Plasmodium falciparum PF3D7_0724600, Protein kinase, putative [Q8IBK6]

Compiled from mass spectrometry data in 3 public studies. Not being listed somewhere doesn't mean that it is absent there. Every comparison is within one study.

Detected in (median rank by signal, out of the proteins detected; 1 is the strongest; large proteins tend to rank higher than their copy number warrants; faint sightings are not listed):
cultured cells; no. 1600 of 4100 (1 study)
gametocytes; no. 2100 of 4300 (1 study)
cultured cells (Plasmodium falciparum with Homo sapiens); no. 1700 of 2500 (1 study)

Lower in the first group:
Plasmodium falciparum IGP2 gametocytes in cultured human red blood cells; DPL deletion vs wild type, day 9: 1.8x (n=4)
Plasmodium falciparum IGP2 gametocytes in cultured human red blood cells; DPL deletion vs wild type, day 12: 2.1x (n=4)

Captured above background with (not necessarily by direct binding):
streptavidin pull-downs from Plasmodium falciparum 3D7 blood-stage parasites expressing 2xFKBP-PfVAP and FRB-miniTurbo; rapalog-induced miniTurbo recruitment to PfVAP vs no rapalog: 2.9x (n=3)